## GDPD5, Glycerophosphodiester phosphodiesterase GDPD5 in Arabidopsis thaliana

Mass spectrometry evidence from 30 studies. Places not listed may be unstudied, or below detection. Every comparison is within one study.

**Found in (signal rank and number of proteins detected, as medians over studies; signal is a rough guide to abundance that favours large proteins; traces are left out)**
- shoot — no. 1200 of 5300 (2 studies, 830 to 1500)
- seed — no. 1600 of 7800 (1 study)
- root — no. 1800 of 5700 (6 studies, 430 to 4200)
- seedling — no. 2400 of 5400 (9 studies, middle half 2000 to 2800)
- leaf — no. 1900 of 3300 (4 studies, 1200 to 2100)
- mature pollen — no. 2200 of 3700 (1 study)
- whole plant — no. 2600 of 4800 (4 studies, 2200 to 3000)
- leaf epidermis (Arabidopsis thaliana with Fusarium graminearum) — no. 2500 of 3600 (1 study)

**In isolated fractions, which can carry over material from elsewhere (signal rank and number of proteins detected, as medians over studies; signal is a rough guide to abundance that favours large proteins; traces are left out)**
- seed, polysomes — no. 1500 of 5300 (1 study)

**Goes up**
- pNHP1 line vs wild type [leaves of 28-day-old Arabidopsis thaliana plants]: 5.7× (n=3)
- pNHP2 line vs wild type [leaves of 28-day-old Arabidopsis thaliana plants]: 5.9× (n=3)
- 150 mM NaCl for 2 days vs untreated, in Col-0 [seedlings of Arabidopsis thaliana Col-0]: 3.6× (n=3)
- lincomycin vs untreated, in gun1-102 mutant [6-day-old Arabidopsis thaliana gun1-102 mutant seedlings]: 1.8× (n=3)
- light-grown vs dark-grown [Arabidopsis thaliana cell suspension cultures]: 3.5× (n=4)
- carbon starvation vs control with carbon [Arabidopsis thaliana Col-0 plants]: 1.7× (n=4)

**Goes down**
- phosphate vs phosphate-starved [Arabidopsis thaliana suspension cell cultures]: 1.7× (n=4)
- phosphite vs phosphate-starved [Arabidopsis thaliana suspension cell cultures]: 2× (n=4)
- 10 mM KNO3 vs 1 mM KNO3, in anac mutant [roots of 11-day-old Arabidopsis thaliana seedlings]: 1.7× (n=3)
- 48 h phosphate resupply vs continued phosphate starvation [shoots of Arabidopsis thaliana seedlings]: 1.6× (n=4)